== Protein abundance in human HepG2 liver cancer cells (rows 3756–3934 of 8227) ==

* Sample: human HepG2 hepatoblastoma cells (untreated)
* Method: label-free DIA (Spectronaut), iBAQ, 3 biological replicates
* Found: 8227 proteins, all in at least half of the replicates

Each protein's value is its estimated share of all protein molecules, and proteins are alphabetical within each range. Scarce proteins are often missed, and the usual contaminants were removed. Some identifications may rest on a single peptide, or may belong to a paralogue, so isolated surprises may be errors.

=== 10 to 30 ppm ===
* ABHD16A (Phosphatidylserine lipase ABHD16A) [O95870]
* AGL (Glycogen debranching enzyme) [P35573]
* AIF1L (Allograft inflammatory factor 1-like) [Q9BQI0]
* AKR7A3 (Aldo-keto reductase family 7 member A3) [O95154]
* APIP (Methylthioribulose-1-phosphate dehydratase) [Q96GX9]
* APOBEC3C (DNA dC->dU-editing enzyme APOBEC-3C) [Q9NRW3]
* APTX (Aprataxin) [Q7Z2E3]
* ARG2 (Arginase-2, mitochondrial) [P78540]
* ARHGAP12 (Rho GTPase-activating protein 12) [Q8IWW6]
* ARHGEF16 (Rho guanine nucleotide exchange factor 16) [Q5VV41]
* ARID1A (AT-rich interactive domain-containing protein 1A) [O14497]
* ARK2N (Protein ARK2N) [Q96B23]
* ARRB2 (Beta-arrestin-2) [P32121]
* ASCC3 (Activating signal cointegrator 1 complex subunit 3) [Q8N3C0]
* ATAD2 (ATPase family AAA domain-containing protein 2) [Q6PL18]
* ATP11B (Phospholipid-transporting ATPase IF) [Q9Y2G3]
* AURKAIP1 (Small ribosomal subunit protein mS38) [Q9NWT8]
* BID (BH3-interacting domain death agonist) [P55957]
* BRCC3 (Lys-63-specific deubiquitinase BRCC36) [P46736]
* C5orf24 (UPF0461 protein C5orf24) [Q7Z6I8]
* C8orf33 (UPF0488 protein C8orf33) [Q9H7E9]
* CADM1 (Cell adhesion molecule 1) [Q9BY67]
* CAVIN1 (Caveolae-associated protein 1) [Q6NZI2]
* CDC40 (Pre-mRNA-processing factor 17) [O60508]
* CHCHD10 (Coiled-coil-helix-coiled-coil-helix domain-containing protein 10, mitochondrial) [Q8WYQ3]
* CHMP4C (Charged multivesicular body protein 4c) [Q96CF2]
* CHST13 (Carbohydrate sulfotransferase 13) [Q8NET6]
* CLCC1 (Chloride channel CLIC-like protein 1) [Q96S66]
* CNN1 (Calponin-1) [P51911]
* COG6 (Conserved oligomeric Golgi complex subunit 6) [Q9Y2V7]
* COIL (Coilin) [P38432]
* COMMD3 (COMM domain-containing protein 3) [Q9UBI1]
* COX11 (Cytochrome c oxidase assembly protein COX11, mitochondrial) [Q9Y6N1]
* CRYZL1 (Quinone oxidoreductase-like protein 1) [O95825]
* CUL4A (Cullin-4A) [Q13619]
* DBR1 (Lariat debranching enzyme) [Q9UK59]
* DCAF8 (DDB1- and CUL4-associated factor 8) [Q5TAQ9]
* DDX3Y (ATP-dependent RNA helicase DDX3Y) [O15523]
* DDX51 (ATP-dependent RNA helicase DDX51) [Q8N8A6]
* DERL2 (Derlin-2) [Q9GZP9]
* DNAJB12 (DnaJ homolog subfamily B member 12) [Q9NXW2]
* DNAJB4 (DnaJ homolog subfamily B member 4) [Q9UDY4]
* DPH5 (Diphthine methyl ester synthase) [Q9H2P9]
* DSN1 (Kinetochore-associated protein DSN1 homolog) [Q9H410]
* EIF1AY (Eukaryotic translation initiation factor 1A, Y-chromosomal) [O14602]
* EIF4G3 (Eukaryotic translation initiation factor 4 gamma 3) [O43432]
* ELMO2 (Engulfment and cell motility protein 2) [Q96JJ3]
* ENDOD1 (Endonuclease domain-containing 1 protein) [O94919]
* ENDOG (Endonuclease G, mitochondrial) [Q14249]
* EPS15 (Epidermal growth factor receptor substrate 15) [P42566]
* ERCC2 (General transcription and DNA repair factor IIH helicase subunit XPD) [P18074]
* FAM91A1 (Protein FAM91A1) [Q658Y4]
* FHL3 (Four and a half LIM domains protein 3) [Q13643]
* FHOD1 (FH1/FH2 domain-containing protein 1) [Q9Y613]
* FLAD1 (FAD synthase) [Q8NFF5]
* FNTB (Protein farnesyltransferase subunit beta) [P49356]
* FTSJ1 (tRNA (cytidine(32)/guanosine(34)-2'-O)-methyltransferase) [Q9UET6]
* FUNDC2 (FUN14 domain-containing protein 2) [Q9BWH2]
* GATB (Glutamyl-tRNA(Gln) amidotransferase subunit B, mitochondrial) [O75879]
* GOLIM4 (Golgi integral membrane protein 4) [O00461]
* GPATCH4 (G patch domain-containing protein 4) [Q5T3I0]
* GSKIP (GSK3B-interacting protein) [Q9P0R6]
* GTF2H2 (General transcription factor IIH subunit 2) [Q13888]
* HABP4 (Intracellular hyaluronan-binding protein 4) [Q5JVS0]
* HPF1 (Histone PARylation factor 1) [Q9NWY4]
* HSP90AA4P (Putative heat shock protein HSP 90-alpha A4) [Q58FG1]
* HSPA12A (Heat shock 70 kDa protein 12A) [O43301]
* INTS11 (Integrator complex subunit 11) [Q5TA45]
* ITCH (E3 ubiquitin-protein ligase Itchy homolog) [Q96J02]
* ITGA1 (Integrin alpha-1) [P56199]
* ITGAE (Integrin alpha-E) [P38570]
* ITPR3 (Inositol 1,4,5-trisphosphate-gated calcium channel ITPR3) [Q14573]
* L3HYPDH (Trans-3-hydroxy-L-proline dehydratase) [Q96EM0]
* LEMD3 (Inner nuclear membrane protein Man1) [Q9Y2U8]
* LRRFIP2 (Leucine-rich repeat flightless-interacting protein 2) [Q9Y608]
* MACF1 (Microtubule-actin cross-linking factor 1, isoforms 1/2/3/4/5) [Q9UPN3]
* MAN1B1 (Endoplasmic reticulum mannosyl-oligosaccharide 1,2-alpha-mannosidase) [Q9UKM7]
* MAPK13 (Mitogen-activated protein kinase 13) [O15264]
* MAPK9 (Mitogen-activated protein kinase 9) [P45984]
* MAPKAPK2 (MAP kinase-activated protein kinase 2) [P49137]
* MARCHF5 (E3 ubiquitin-protein ligase MARCHF5) [Q9NX47]
* MAX (Protein max) [P61244]
* MBLAC2 (Acyl-coenzyme A thioesterase MBLAC2) [Q68D91]
* MED15 (Mediator of RNA polymerase II transcription subunit 15) [Q96RN5]
* MED17 (Mediator of RNA polymerase II transcription subunit 17) [Q9NVC6]
* MEPCE (7SK snRNA methylphosphate capping enzyme) [Q7L2J0]
* MIA2 (Melanoma inhibitory activity protein 2) [Q96PC5]
* MOB1A (MOB kinase activator 1A) [Q9H8S9]
* MPP1 (55 kDa erythrocyte membrane protein) [Q00013]
* MRS2 (Magnesium transporter MRS2 homolog, mitochondrial) [Q9HD23]
* MRTFB (Myocardin-related transcription factor B) [Q9ULH7]
* MSI1 (RNA-binding protein Musashi homolog 1) [O43347]
* MTA1 (Metastasis-associated protein MTA1) [Q13330]
* MTARC2 (Mitochondrial amidoxime reducing component 2) [Q969Z3]
* MTCL2 (Microtubule cross-linking factor 2) [O94964]
* NAA30 (N-alpha-acetyltransferase 30) [Q147X3]
* NADSYN1 (Glutamine-dependent NAD(+) synthetase) [Q6IA69]
* NCAPD2 (Condensin complex subunit 1) [Q15021]
* NDRG2 (Protein NDRG2) [Q9UN36]
* NENF (Neudesin) [Q9UMX5]
* NKAP (NF-kappa-B-activating protein) [Q8N5F7]
* OGA (Protein O-GlcNAcase) [O60502]
* OGG1 (N-glycosylase/DNA lyase) [O15527]
* OGT (UDP-N-acetylglucosamine--peptide N-acetylglucosaminyltransferase 110 kDa subunit) [O15294]
* ORC2 (Origin recognition complex subunit 2) [Q13416]
* OSBPL3 (Oxysterol-binding protein-related protein 3) [Q9H4L5]
* OSBPL8 (Oxysterol-binding protein-related protein 8) [Q9BZF1]
* OXSM (3-oxoacyl-[acyl-carrier-protein] synthase, mitochondrial) [Q9NWU1]
* PAXX (Protein PAXX) [Q9BUH6]
* PBK (Lymphokine-activated killer T-cell-originated protein kinase) [Q96KB5]
* PCIF1 (mRNA (2'-O-methyladenosine-N(6)-)-methyltransferase) [Q9H4Z3]
* PCM1 (Pericentriolar material 1 protein) [Q15154]
* PFKP (ATP-dependent 6-phosphofructokinase, platelet type) [Q01813]
* PHKG2 (Phosphorylase b kinase gamma catalytic chain, liver/testis isoform) [P15735]
* PKP4 (Plakophilin-4) [Q99569]
* PLCB1 (1-phosphatidylinositol 4,5-bisphosphate phosphodiesterase beta-1) [Q9NQ66]
* POLB (DNA polymerase beta) [P06746]
* POLR3A (DNA-directed RNA polymerase III subunit RPC1) [O14802]
* POLR3B (DNA-directed RNA polymerase III subunit RPC2) [Q9NW08]
* POM121C (Nuclear envelope pore membrane protein POM 121C) [A8CG34]
* PPP3CB (Serine/threonine-protein phosphatase 2B catalytic subunit beta isoform) [P16298]
* PSME3IP1 (PSME3-interacting protein) [Q9GZU8]
* PSME4 (Proteasome activator complex subunit 4) [Q14997]
* PSMG4 (Proteasome assembly chaperone 4) [Q5JS54]
* PYCARD (Apoptosis-associated speck-like protein containing a CARD) [Q9ULZ3]
* QRICH1 (Transcriptional regulator QRICH1) [Q2TAL8]
* RAB27A (Ras-related protein Rab-27A) [P51159]
* RAB6C (Ras-related protein Rab-6C) [Q9H0N0]
* RAI14 (Ankycorbin) [Q9P0K7]
* RBM12B (RNA-binding protein 12B) [Q8IXT5]
* RBM38 (RNA-binding protein 38) [Q9H0Z9]
* REXO4 (RNA exonuclease 4) [Q9GZR2]
* RHOT1 (Mitochondrial Rho GTPase 1) [Q8IXI2]
* RNF214 (RING finger protein 214) [Q8ND24]
* RPL26L1 (Ribosomal protein uL24-like) [Q9UNX3]
* RPTOR (Regulatory-associated protein of mTOR) [Q8N122]
* SCYL2 (SCY1-like protein 2) [Q6P3W7]
* SDHAF3 (Succinate dehydrogenase assembly factor 3, mitochondrial) [Q9NRP4]
* SERPINA5 (Plasma serine protease inhibitor) [P05154]
* SH3KBP1 (SH3 domain-containing kinase-binding protein 1) [Q96B97]
* SLBP (Histone RNA hairpin-binding protein) [Q14493]
* SMG9 (Nonsense-mediated mRNA decay factor SMG9) [Q9H0W8]
* SMIM1 (Small integral membrane protein 1) [B2RUZ4]
* SOAT1 (Sterol O-acyltransferase 1) [P35610]
* SORBS1 (Sorbin and SH3 domain-containing protein 1) [Q9BX66]
* SPNS1 (Protein spinster homolog 1) [Q9H2V7]
* SPRYD7 (SPRY domain-containing protein 7) [Q5W111]
* SRPK2 (SRSF protein kinase 2) [P78362]
* SRSF4 (Serine/arginine-rich splicing factor 4) [Q08170]
* STK26 (Serine/threonine-protein kinase 26) [Q9P289]
* TAMM41 (Phosphatidate cytidylyltransferase, mitochondrial) [Q96BW9]
* TBPL1 (TATA box-binding protein-like 1) [P62380]
* TDP2 (Tyrosyl-DNA phosphodiesterase 2) [O95551]
* TFCP2 (Alpha-globin transcription factor CP2) [Q12800]
* THUMPD3 (tRNA (guanine(6)-N(2))-methyltransferase THUMP3) [Q9BV44]
* TMEM192 (Transmembrane protein 192) [Q8IY95]
* TMEM209 (Transmembrane protein 209) [Q96SK2]
* TMEM50A (Transmembrane protein 50A) [O95807]
* TMLHE (Trimethyllysine dioxygenase, mitochondrial) [Q9NVH6]
* TOE1 (Target of EGR1 protein 1) [Q96GM8]
* TRAM1 (Translocating chain-associated membrane protein 1) [Q15629]
* TRIM26 (Tripartite motif-containing protein 26) [Q12899]
* TRIM27 (Zinc finger protein RFP) [P14373]
* TSPAN14 (Tetraspanin-14) [Q8NG11]
* TUBA4A (Tubulin alpha-4A chain) [P68366]
* TXN2 (Thioredoxin, mitochondrial) [Q99757]
* UBE4A (Ubiquitin conjugation factor E4 A) [Q14139]
* UBXN6 (UBX domain-containing protein 6) [Q9BZV1]
* UNC13D (Protein unc-13 homolog D) [Q70J99]
* VMP1 (Vacuole membrane protein 1) [Q96GC9]
* VPS16 (Vacuolar protein sorting-associated protein 16 homolog) [Q9H269]
* VPS33A (Vacuolar protein sorting-associated protein 33A) [Q96AX1]
* VPS51 (Vacuolar protein sorting-associated protein 51 homolog) [Q9UID3]
* VRK2 (Serine/threonine-protein kinase VRK2) [Q86Y07]
* WBP4 (WW domain-binding protein 4) [O75554]
* WDR6 (tRNA (34-2'-O)-methyltransferase regulator WDR6) [Q9NNW5]
* ZC3H18 (Zinc finger CCCH domain-containing protein 18) [Q86VM9]
* ZHX2 (Zinc fingers and homeoboxes protein 2) [Q9Y6X8]
* ZNF787 (Zinc finger protein 787) [Q6DD87]